Smoc1 SPARC related modular calcium binding 1, Rattus norvegicus

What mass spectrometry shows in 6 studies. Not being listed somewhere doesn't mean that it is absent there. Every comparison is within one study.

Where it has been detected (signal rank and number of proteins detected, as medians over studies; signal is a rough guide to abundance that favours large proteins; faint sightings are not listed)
- neurointermediate lobe of pituitary; no. 3900 of 7300 (2 studies, 3300 to 4500)
- heart primordium; no. 4200 of 7200 (1 study)
- INS-1E cells; no. 5600 of 10000 (1 study)
- bone marrow mesenchymal stromal cells; no. 4800 of 7300 (1 study)

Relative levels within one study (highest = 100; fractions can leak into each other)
- fractions of INS-1E cells: membranes 100, whole 42, nucleus 35

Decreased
- thapsigargin 200 nM (16 h) vs untreated [rat INS-1E insulinoma cells]: 1.7-fold (n=2)
- thapsigargin 200 nM (24 h) vs untreated [rat INS-1E insulinoma cells]: 1.9-fold (n=2)

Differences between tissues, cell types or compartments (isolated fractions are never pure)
- membrane fraction vs total lysate [Rattus norvegicus INS-1E cells]: 1.9-fold higher (n=3)